Cisplatin-induced phosphorylation changes in human OVCAR5 ovarian cancer cells expressing CT45 (1 to 234 of 4698)

OVCAR5 ovarian cancer cells stably expressing V5-tagged CT45 were exposed to cisplatin for 24 hours or left untreated, and their phosphoproteomes were compared. CT45 is a cancer/testis antigen that binds the PP4 phosphatase complex, which acts on DNA damage response proteins. Cisplatin damages DNA by forming crosslinks.

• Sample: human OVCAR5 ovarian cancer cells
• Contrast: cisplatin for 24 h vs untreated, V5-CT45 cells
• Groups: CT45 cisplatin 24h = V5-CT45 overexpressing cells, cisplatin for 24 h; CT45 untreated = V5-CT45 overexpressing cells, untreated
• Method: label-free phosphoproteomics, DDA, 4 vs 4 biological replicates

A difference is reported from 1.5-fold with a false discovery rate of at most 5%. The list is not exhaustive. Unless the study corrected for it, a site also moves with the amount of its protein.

Of 12755 phosphorylation sites compared, 2374 were higher and 2324 lower in “CT45 cisplatin 24h” than in “CT45 untreated”.

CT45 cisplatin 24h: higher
• IGF2BP2 S161, Insulin-like growth factor 2 mRNA-binding protein 2 [Q9Y6M1] — 87x, 2/2 agree, q=0.002
• UBR4 S1760, E3 ubiquitin-protein ligase UBR4 [Q5T4S7] — 57x, 4/4 agree, q=0.01
• PCF11 S370 and/or S372, Pre-mRNA cleavage complex 2 protein Pcf11 [O94913] — 33x, 2/2 agree, q=0.0007
• TRA2B S2, Transformer-2 protein homolog beta [P62995] — 32x, 4/4 agree, q=0.02
• BCL9L S987, B-cell CLL/lymphoma 9-like protein [Q86UU0] — 26x, 4/4 agree, q=0.002
• KRT8 S24, Keratin, type II cytoskeletal 8 [P05787] — 23x, 4/4 agree, q=0.03
• GNL1 T48, Guanine nucleotide-binding protein-like 1 [P36915] — 21x, 4/4 agree, q=0.0009
• ZMYND8 S432, MYND-type zinc finger-containing chromatin reader ZMYND8 [Q9ULU4] — 19x, 4/4 agree, q=0.005
• AAK1 S676, AP2-associated protein kinase 1 [Q2M2I8] — 18x, 3/3 agree, q=0.002
• KIAA1671 S1366, Uncharacterized protein KIAA1671 [Q9BY89] — 17x, 4/4 agree, q=0.04
• ZC3H8 S165, Zinc finger CCCH domain-containing protein 8 [Q8N5P1] — 17x, 4/4 agree, q=0.004
• HNRNPUL2 S161, Heterogeneous nuclear ribonucleoprotein U-like protein 2 [Q1KMD3] — 17x, 4/4 agree, q=0.03
• INCENP S314, Inner centromere protein [Q9NQS7] — 16x, 4/4 agree, q=0.004
• BAG3 S289, BAG family molecular chaperone regulator 3 [O95817] — 15x, 4/4 agree, q=0.002
• MKI67 S1861, Proliferation marker protein Ki-67 [P46013] — 15x, 4/4 agree, q=0.01
• RPL18 S161, Large ribosomal subunit protein eL18 [Q07020] — 14x, 3/3 agree, q=0.004
• LRRFIP1 S564 and/or S565, Leucine-rich repeat flightless-interacting protein 1 [Q32MZ4] — 14x, 4/4 agree, q=0.002
• KHDC4 S572, KH homology domain-containing protein 4 [Q7Z7F0] — 14x, 3/3 agree, q=0.007
• ZMYND8 S478, MYND-type zinc finger-containing chromatin reader ZMYND8 [Q9ULU4] — 13x, 4/4 agree, q=0.01
• MAP1A S2022, Microtubule-associated protein 1A [P78559] — 13x, 3/3 agree, q=0.003
• CDK13 T1058, Cyclin-dependent kinase 13 [Q14004] — 12x, 4/4 agree, q=0.002
• GNAS S42, Neuroendocrine secretory protein 55 [H0Y7Z6] — 12x, 4/4 agree, q=0.003
• ITGB4 T1512, Integrin beta-4 [P16144] — 12x, 4/4 agree, q=0.01
• SCEL S200, Sciellin [O95171] — 12x, 3/3 agree, q=0.003
• MEPCE S216, 7SK snRNA methylphosphate capping enzyme [Q7L2J0] — 12x, 4/4 agree, q=0.03
• SPAG9 S732, C-Jun-amino-terminal kinase-interacting protein 4 [O60271] — 11x, 2/2 agree, q=0.02
• WNK1 S2140, Serine/threonine-protein kinase WNK1 [Q9H4A3] — 10x, 3/3 agree, q=0.004
• AATF S320 and/or S321, Protein AATF [Q9NY61] — 10x, 4/4 agree, q=0.01
• LZTS2 S102, Leucine zipper putative tumor suppressor 2 [Q9BRK4] — 9.9x, 4/4 agree, q=0.002
• EEF2K S470, Eukaryotic elongation factor 2 kinase [O00418] — 9.9x, 4/4 agree, q=0.002
• SSBP3 T360, Single-stranded DNA-binding protein 3 [Q9BWW4] — 9.5x, 4/4 agree, q=0.0004
• ACIN1 S386 and/or S388, Apoptotic chromatin condensation inducer in the nucleus [Q9UKV3] — 9.3x, 3/3 agree, q=0.007
• ACAP2 S384, Arf-GAP with coiled-coil, ANK repeat and PH domain-containing protein 2 [Q15057] — 9.2x, 4/4 agree, q=0.02
• ITGB4 T1487, Integrin beta-4 [P16144] — 9.1x, 4/4 agree, q=0.002
• SUB1 S19, Activated RNA polymerase II transcriptional coactivator p15 [P53999] — 9x, 4/4 agree, q=0.002
• INCENP S312, Inner centromere protein [Q9NQS7] — 8.9x, 4/4 agree, q=0.009
• RPL18 T158, Large ribosomal subunit protein eL18 [Q07020] — 8.9x, 3/3 agree, q=0.008
• GTF2F1 T389, General transcription factor IIF subunit 1 [P35269] — 8.9x, 4/4 agree, q=0.0008
• CALD1 T730, Caldesmon [Q05682] — 8.7x, 4/4 agree, q=0.002
• SMIM1 S22 and/or S27, Small integral membrane protein 1 [B2RUZ4] — 8.6x, 2/2 agree, q=0.03
• PRRC2C S2694, Protein PRRC2C [Q9Y520] — 8.6x, 4/4 agree, q=0.002
• CRYBG1 S941, Beta/gamma crystallin domain-containing protein 1 [Q9Y4K1] — 8.4x, 4/4 agree, q=0.002
• OXSR1 S427, Serine/threonine-protein kinase OSR1 [O95747] — 8.3x, 3/3 agree, q=0.05
• KAT7 T85, Histone acetyltransferase KAT7 [O95251] — 8.2x, 4/4 agree, q=0.002
• BCL7B S114, B-cell CLL/lymphoma 7 protein family member B [Q9BQE9] — 8.2x, 4/4 agree, q=0.04
• AKAP17A S638 and/or S640, A-kinase anchor protein 17A [Q02040] — 8.2x, 3/3 agree, q=0.01
• LIG1 S98, DNA ligase 1 [P18858] — 8.1x, 3/3 agree, q=0.03
• TMEM245 S330, Transmembrane protein 245 [Q9H330] — 8.1x, 4/4 agree, q=0.002
• RAI1 S1192, Retinoic acid-induced protein 1 [Q7Z5J4] — 8x, 4/4 agree, q=0.04
• DSP S2607, Desmoplakin [P15924] — 7.9x, 4/4 agree, q=0.007
• TRA2B S14, Transformer-2 protein homolog beta [P62995] — 7.9x, 4/4 agree, q=0.002
• ARL6IP4 S37, ADP-ribosylation factor-like protein 6-interacting protein 4 [Q66PJ3] — 7.8x, 4/4 agree, q=0.01
• RAPGEF6 S644, Rap guanine nucleotide exchange factor 6 [Q8TEU7] — 7.8x, 3/3 agree, q=0.002
• OGFR S577, Opioid growth factor receptor [Q9NZT2] — 7.6x, 4/4 agree, q=0.004
• SRRM2 T384, Serine/arginine repetitive matrix protein 2 [Q9UQ35] — 7.6x, 4/4 agree, q=0.02
• FZR1 S36, Fizzy-related protein homolog [Q9UM11] — 7.6x, 4/4 agree, q=0.02
• ZNF687 S275, Zinc finger protein 687 [Q8N1G0] — 7.5x, 4/4 agree, q=0.01
• ATAT1 S272 and/or S276, Alpha-tubulin N-acetyltransferase 1 [Q5SQI0] — 7.4x, 4/4 agree, q=0.003

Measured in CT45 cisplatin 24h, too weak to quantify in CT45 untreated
• PRP4K S239 and/or S241, Serine/threonine-protein kinase PRP4 homolog [Q13523] — 4/4 replicates
• PIMREG S16, Protein PIMREG [Q9BSJ6] — 4/4 replicates
• NUCKS1 S204, Nuclear ubiquitous casein and cyclin-dependent kinase substrate 1 [Q9H1E3] — 4/4 replicates
• ZC3HC1 S24, Zinc finger C3HC-type protein 1 [Q86WB0] — 4/4 replicates
• ZC3H18 S487, Zinc finger CCCH domain-containing protein 18 [Q86VM9] — 4/4 replicates
• LPAR1 S347, Lysophosphatidic acid receptor 1 [Q92633] — 4/4 replicates
• DSP S2, Desmoplakin [P15924] — 4/4 replicates
• TMEM245 S332, Transmembrane protein 245 [Q9H330] — 4/4 replicates
• PDXDC1 S724, Pyridoxal-dependent decarboxylase domain-containing protein 1 [Q6P996] — 4/4 replicates
• PKP3 S95, Plakophilin-3 [Q9Y446] — 4/4 replicates
• PPM1G S201, Protein phosphatase 1G [O15355] — 4/4 replicates
• UNC45A S4, Protein unc-45 homolog A [Q9H3U1] — 4/4 replicates
• FKBP15 S1100, FK506-binding protein 15 [Q5T1M5] — 4/4 replicates
• SECISBP2 S370, Selenocysteine insertion sequence-binding protein 2 [Q96T21] — 4/4 replicates
• DDX41 S68, Probable ATP-dependent RNA helicase DDX41 [Q9UJV9] — 4/4 replicates
• CFL2 S3, Cofilin-2 [Q9Y281] — 4/4 replicates
• RSRC2 S104, Arginine/serine-rich coiled-coil protein 2 [Q7L4I2] — 4/4 replicates
• DTL S679, Denticleless protein homolog [Q9NZJ0] — 4/4 replicates
• ERBIN S715, Erbin [Q96RT1] — 4/4 replicates
• SLC39A7 S275 and/or S276, Zinc transporter SLC39A7 [Q92504] — 4/4 replicates
• PCIF1 S30, mRNA (2'-O-methyladenosine-N(6)-)-methyltransferase [Q9H4Z3] — 4/4 replicates
• GTF2F1 S385, General transcription factor IIF subunit 1 [P35269] — 4/4 replicates
• KIAA0930 S289, Uncharacterized protein KIAA0930 [Q6ICG6] — 4/4 replicates
• CEBPB S231, CCAAT/enhancer-binding protein beta [P17676] — 4/4 replicates
• APBB2 S409, Amyloid beta precursor protein binding family B member 2 [Q92870] — 4/4 replicates
• RAD54L2 S1450 and/or S1451, Helicase ARIP4 [Q9Y4B4] — 4/4 replicates
• CRACDL S92, CRACD-like protein [Q6NV74] — 4/4 replicates
• CRTC3 S329, CREB-regulated transcription coactivator 3 [Q6UUV7] — 4/4 replicates
• ZNF784 S13, Zinc finger protein 784 [Q8NCA9] — 4/4 replicates
• RPRD2 T358, Regulation of nuclear pre-mRNA domain-containing protein 2 [Q5VT52] — 4/4 replicates
• CRACDL S95, CRACD-like protein [Q6NV74] — 4/4 replicates
• PABIR1 S276, PPP2R1A-PPP2R2A-interacting phosphatase regulator 1 [Q96E09] — 4/4 replicates
• MTA2 S548, Metastasis-associated protein MTA2 [O94776] — 4/4 replicates
• OGFR S525, Opioid growth factor receptor [Q9NZT2] — 4/4 replicates
• EVPL S1803, Envoplakin [Q92817] — 4/4 replicates
• MARCKS S128, Myristoylated alanine-rich C-kinase substrate [P29966] — 4/4 replicates
• USP6NL S716, USP6 N-terminal-like protein [Q92738] — 4/4 replicates
• BTF3 S30, Transcription factor BTF3 [P20290] — 4/4 replicates
• NUP214 T670, Nuclear pore complex protein Nup214 [P35658] — 4/4 replicates
• USP24 S88, Ubiquitin carboxyl-terminal hydrolase 24 [Q9UPU5] — 4/4 replicates
• ARK2N S327 and/or S328, Protein ARK2N [Q96B23] — 4/4 replicates
• NIPBL T599, Nipped-B-like protein [Q6KC79] — 4/4 replicates
• PIMREG S199, Protein PIMREG [Q9BSJ6] — 4/4 replicates
• SCLY S129, Selenocysteine lyase [Q96I15] — 4/4 replicates
• APOL2 S250, Apolipoprotein L2 [Q9BQE5] — 4/4 replicates
• NOL3 T149, Nucleolar protein 3 [O60936] — 4/4 replicates
• RPA2 S174, Replication protein A 32 kDa subunit [P15927] — 4/4 replicates
• CEBPB T235, CCAAT/enhancer-binding protein beta [P17676] — 4/4 replicates
• GAPVD1 T762, GTPase-activating protein and VPS9 domain-containing protein 1 [Q14C86] — 4/4 replicates
• SLC39A3 S125, Zinc transporter ZIP3 [Q9BRY0] — 4/4 replicates
• SLC39A3 S129, Zinc transporter ZIP3 [Q9BRY0] — 4/4 replicates
• PKN2 T124, Serine/threonine-protein kinase N2 [Q16513] — 4/4 replicates
• NFATC2IP S173, NFATC2-interacting protein [Q8NCF5] — 4/4 replicates
• BMP2K S1029, BMP-2-inducible protein kinase [Q9NSY1] — 4/4 replicates
• CAVIN2 S370, Caveolae-associated protein 2 [O95810] — 4/4 replicates
• SASH1 S1031, SAM and SH3 domain-containing protein 1 [O94885] — 4/4 replicates
• YIPF1 S43, Protein YIPF1 [Q9Y548] — 4/4 replicates
• ERBB2 S1073, Receptor tyrosine-protein kinase erbB-2 [P04626] — 4/4 replicates
• ABLIM1 S586, Actin-binding LIM protein 1 [O14639] — 4/4 replicates

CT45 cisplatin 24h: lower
• KRT18 S15, Keratin, type I cytoskeletal 18 [P05783] — 54x, 4/4 agree, q=0.0004
• STT3B S499, Dolichyl-diphosphooligosaccharide--protein glycosyltransferase subunit STT3B [Q8TCJ2] — 39x, 2/2 agree, q=0.03
• KRT8 T26, Keratin, type II cytoskeletal 8 [P05787] — 24x, 4/4 agree, q=0.02
• TMEM115 T329, Transmembrane protein 115 [Q12893] — 23x, 3/3 agree, q=0.0004
• MON2 S1214, Protein MON2 homolog [Q7Z3U7] — 20x, 3/3 agree, q=0.002
• NMT1 S47, Glycylpeptide N-tetradecanoyltransferase 1 [P30419] — 18x, 4/4 agree, q=0.009
• TBC1D5 S541, TBC1 domain family member 5 [Q92609] — 17x, 3/3 agree, q=0.002
• EXOSC9 S306, Exosome complex component RRP45 [Q06265] — 14x, 4/4 agree, q=0.05
• AHNAK S5031, Neuroblast differentiation-associated protein AHNAK [Q09666] — 13x, 4/4 agree, q=0.004
• MKI67 S1546, Proliferation marker protein Ki-67 [P46013] — 13x, 4/4 agree, q=0.002
• TSC2 S1132, Tuberin [P49815] — 13x, 4/4 agree, q=0.03
• PEA15 S116, Astrocytic phosphoprotein PEA-15 [Q15121] — 13x, 4/4 agree, q=0.0006
• NDC80 S77, Kinetochore protein NDC80 homolog [O14777] — 12x, 2/2 agree, q=0.02
• MORC2 S725, ATPase MORC2 [Q9Y6X9] — 12x, 4/4 agree, q=0.006
• PDCD11 S1360, Protein RRP5 homolog [Q14690] — 11x, 4/4 agree, q=0.0004
• FOXK1 T247, Forkhead box protein K1 [P85037] — 11x, 3/3 agree, q=0.003
• TBC1D10B S132, TBC1 domain family member 10B [Q4KMP7] — 10x, 2/2 agree, q=0.005
• CAP2 T311, Adenylyl cyclase-associated protein 2 [P40123] — 9.8x, 2/2 agree, q=0.02
• RIF1 S2393, Telomere-associated protein RIF1 [Q5UIP0] — 9.5x, 2/2 agree, q=0.03
• TMEM131 S1649, Transmembrane protein 131 [Q92545] — 8.9x, 3/3 agree, q=0.03
• GABARAPL2 S10, Gamma-aminobutyric acid receptor-associated protein-like 2 [P60520] — 8.4x, 3/3 agree, q=0.003
• INTS3 S994, Integrator complex subunit 3 [Q68E01] — 8.4x, 4/4 agree, q=0.03
• AHNAK S5400, Neuroblast differentiation-associated protein AHNAK [Q09666] — 8.3x, 4/4 agree, q=0.002
• CHAMP1 S184, Chromosome alignment-maintaining phosphoprotein 1 [Q96JM3] — 8.1x, 3/3 agree, q=0.02
• TFPT S167, TCF3 fusion partner [P0C1Z6] — 8.1x, 2/2 agree, q=0.02
• HDAC4 S633, Histone deacetylase 4 [P56524] — 7.8x, 4/4 agree, q=0.05
• AHNAK S5589, Neuroblast differentiation-associated protein AHNAK [Q09666] — 7.7x, 3/3 agree, q=0.002
• CENPE S2651, Centromere-associated protein E [Q02224] — 7.5x, 3/3 agree, q=0.01
• ZC3H18 T162, Zinc finger CCCH domain-containing protein 18 [Q86VM9] — 7.3x, 2/2 agree, q=0.03
• POLR2A S1861, DNA-directed RNA polymerase II subunit RPB1 [A0A0C4DGZ0] — 7x, 2/2 agree, q=0.02
• NCL S563, Nucleolin [P19338] — 6.9x, 4/4 agree, q=0.003
• DOCK9 S1774, Dedicator of cytokinesis protein 9 [Q9BZ29] — 6.7x, 3/3 agree, q=0.006
• NEK7 S195, Serine/threonine-protein kinase Nek7 [Q8TDX7] — 6.7x, 4/4 agree, q=0.05
• HNRNPA0 S188, Heterogeneous nuclear ribonucleoprotein A0 [Q13151] — 6.7x, 4/4 agree, q=0.006
• ANK2 S2072, Ankyrin-2 [Q01484] — 6.7x, 4/4 agree, q=0.006
• TMEM184B S388, Transmembrane protein 184B [Q9Y519] — 6.6x, 4/4 agree, q=0.05
• MARCKSL1 T148, MARCKS-related protein [P49006] — 6.4x, 4/4 agree, q=0.0009
• ACIN1 S400, Apoptotic chromatin condensation inducer in the nucleus [Q9UKV3] — 6.4x, 2/2 agree, q=0.008
• NIFK S218, MKI67 FHA domain-interacting nucleolar phosphoprotein [Q9BYG3] — 6.3x, 2/2 agree, q=0.01
• PHKA2 S729, Phosphorylase b kinase regulatory subunit alpha, liver isoform [P46019] — 6.3x, 4/4 agree, q=0.0006
• PML S480, Protein PML [P29590] — 6.3x, 2/2 agree, q=0.002
• CTTN S261, Src substrate cortactin [Q14247] — 6.1x, 3/3 agree, q=0.003
• NEK6 S199, Serine/threonine-protein kinase Nek6 [Q9HC98] — 6.1x, 2/2 agree, q=0.004
• SCAND3 S788, SCAN domain-containing protein 3 [Q6R2W3] — 6.1x, 4/4 agree, q=0.02
• VIM S419, Vimentin [P08670] — 6.1x, 4/4 agree, q=0.004
• DDX28 S524, Probable ATP-dependent RNA helicase DDX28 [Q9NUL7] — 6.1x, 3/3 agree, q=0.003
• GSTCD S233, Glutathione S-transferase C-terminal domain-containing protein [Q8NEC7] — 6.1x, 4/4 agree, q=0.01
• ANK3 S4342, Ankyrin-3 [Q12955] — 6x, 2/2 agree, q=0.01
• ICE1 S925, Little elongation complex subunit 1 [Q9Y2F5] — 5.9x, 2/2 agree, q=0.03
• U2SURP S202, U2 snRNP-associated SURP motif-containing protein [O15042] — 5.9x, 2/2 agree, q=0.003
• TPD52L1 S149, Tumor protein D53 [Q16890] — 5.8x, 3/3 agree, q=0.002
• PRKCD S645, Protein kinase C delta type [Q05655] — 5.8x, 4/4 agree, q=0.007
• ARL3 S5, ADP-ribosylation factor-like protein 3 [P36405] — 5.7x, 2/2 agree, q=0.002
• MPZL1 S204, Myelin protein zero-like protein 1 [O95297] — 5.7x, 3/3 agree, q=0.002
• LARP4 S583, La-related protein 4 [Q71RC2] — 5.7x, 2/2 agree, q=0.01
• CRACDL S646, CRACD-like protein [Q6NV74] — 5.7x, 2/2 agree, q=0.004
• AKT1S1 S183, Proline-rich AKT1 substrate 1 [Q96B36] — 5.6x, 4/4 agree, q=0.002
• LSG1 S272, Large subunit GTPase 1 homolog [Q9H089] — 5.6x, 2/2 agree, q=0.004

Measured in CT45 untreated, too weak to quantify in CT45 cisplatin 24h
• MAPRE2 S200, Microtubule-associated protein RP/EB family member 2 [Q15555] — 4/4 replicates
• SRRM1 S675, Serine/arginine repetitive matrix protein 1 [Q8IYB3] — 4/4 replicates
• SRRM2 S970, Serine/arginine repetitive matrix protein 2 [Q9UQ35] — 4/4 replicates
• ANLN S65, Anillin [Q9NQW6] — 4/4 replicates
• VIM S7, Vimentin [P08670] — 4/4 replicates
• RPL27A S68, Large ribosomal subunit protein uL15 [P46776] — 4/4 replicates
• SF3B1 T248, Splicing factor 3B subunit 1 [O75533] — 4/4 replicates
• PKP2 S172, Plakophilin-2 [Q99959] — 4/4 replicates
• RPL29 S158, Large ribosomal subunit protein eL29 [P47914] — 4/4 replicates
• KIF14 S2, Kinesin-like protein KIF14 [Q15058] — 4/4 replicates
• NDUFAF4 S35, NADH dehydrogenase [ubiquinone] 1 alpha subcomplex assembly factor 4 [Q9P032] — 4/4 replicates
• NDUFAF2 S134, NADH dehydrogenase [ubiquinone] 1 alpha subcomplex assembly factor 2 [Q8N183] — 4/4 replicates
• GRB10 S104, Growth factor receptor-bound protein 10 [Q13322] — 4/4 replicates
• CREB1 S326, Cyclic AMP-responsive element-binding protein 1 [P16220] — 4/4 replicates
• DDX52 S22, Probable ATP-dependent RNA helicase DDX52 [Q9Y2R4] — 4/4 replicates
• KMT2D S48, Histone-lysine N-methyltransferase 2D [O14686] — 4/4 replicates
• NCOR2 S2393, Nuclear receptor corepressor 2 [Q9Y618] — 4/4 replicates
• ZNF318 S1043, Zinc finger protein 318 [Q5VUA4] — 4/4 replicates
• EML4 S132, Echinoderm microtubule-associated protein-like 4 [Q9HC35] — 4/4 replicates
• FUBP1 S99, Far upstream element-binding protein 1 [Q96AE4] — 4/4 replicates
• NUMA1 S1847, Nuclear mitotic apparatus protein 1 [Q14980] — 4/4 replicates
• UBXN6 S96, UBX domain-containing protein 6 [Q9BZV1] — 4/4 replicates
• COIL S271, Coilin [P38432] — 4/4 replicates
• SH2D3A S218, SH2 domain-containing protein 3A [Q9BRG2] — 4/4 replicates
• VEZT S696, Vezatin [Q9HBM0] — 4/4 replicates
• AEBP2 S390, Zinc finger protein AEBP2 [Q6ZN18] — 4/4 replicates
• ARHGAP29 S937, Rho GTPase-activating protein 29 [Q52LW3] — 4/4 replicates
• POLE S1940, DNA polymerase epsilon catalytic subunit A [Q07864] — 4/4 replicates
• MET S691, Hepatocyte growth factor receptor [P08581] — 4/4 replicates
• SH3BP5L S350, SH3 domain-binding protein 5-like [Q7L8J4] — 4/4 replicates
• BMS1 S552, Ribosome biogenesis protein BMS1 homolog [Q14692] — 4/4 replicates
• UTP3 S37, Something about silencing protein 10 [Q9NQZ2] — 4/4 replicates
• EAF1 S29, ELL-associated factor 1 [Q96JC9] — 4/4 replicates
• SLK S565, STE20-like serine/threonine-protein kinase [Q9H2G2] — 4/4 replicates
• ICE1 S255, Little elongation complex subunit 1 [Q9Y2F5] — 4/4 replicates
• WRAP53 S54, Telomerase Cajal body protein 1 [Q9BUR4] — 4/4 replicates
• TRIM24 S1028, Transcription intermediary factor 1-alpha [O15164] — 4/4 replicates
• RPRD2 S1185, Regulation of nuclear pre-mRNA domain-containing protein 2 [Q5VT52] — 4/4 replicates
• COBL S440, Protein cordon-bleu [O75128] — 4/4 replicates
• TAF15 S438, TATA-binding protein-associated factor 2N [Q92804] — 4/4 replicates
• NUP98 S839, Nuclear pore complex protein Nup98-Nup96 [P52948] — 4/4 replicates
• NSFL1C S99, NSFL1 cofactor p47 [Q9UNZ2] — 4/4 replicates
• ABCC3 T882, ATP-binding cassette sub-family C member 3 [O15438] — 4/4 replicates
• CDK17 S137, Cyclin-dependent kinase 17 [Q00537] — 4/4 replicates
• AHNAK S4425, Neuroblast differentiation-associated protein AHNAK [Q09666] — 4/4 replicates
• DCAF15 S50, DDB1- and CUL4-associated factor 15 [Q66K64] — 4/4 replicates
• PLXNA1 S870, Plexin-A1 [Q9UIW2] — 4/4 replicates
• TUT7 S172, Terminal uridylyltransferase 7 [Q5VYS8] — 4/4 replicates
• RASA3 S827, Ras GTPase-activating protein 3 [Q14644] — 4/4 replicates
• SON S94, Protein SON [P18583] — 4/4 replicates
• MAML2 S175, Mastermind-like protein 2 [Q8IZL2] — 4/4 replicates
• ZC3H15 S328 and/or S335, Zinc finger CCCH domain-containing protein 15 [Q8WU90] — 4/4 replicates
• C2orf74 S146, Uncharacterized protein C2orf74 [A8MZ97] — 4/4 replicates
• ELMOD3 S7, ELMO domain-containing protein 3 [Q96FG2] — 4/4 replicates
• INTS3 S502, Integrator complex subunit 3 [Q68E01] — 4/4 replicates
• CPD S1361, Carboxypeptidase D [O75976] — 4/4 replicates
• PRKD2 S214, Serine/threonine-protein kinase D2 [Q9BZL6] — 4/4 replicates
• TYW3 S236, tRNA wybutosine-synthesizing protein 3 homolog [Q6IPR3] — 4/4 replicates
• MTA1 S639, Metastasis-associated protein MTA1 [Q13330] — 4/4 replicates

Sites on the epithelial keratins shift in opposite directions: KRT18 S15 and KRT8 T26 fall steeply while KRT8 S24 rises. Desmosomal sites such as DSP S2 and PKP3 S95 are found only after treatment. The CT45 line is a stably transfected population, so its response may partly reflect clonal features as well as CT45.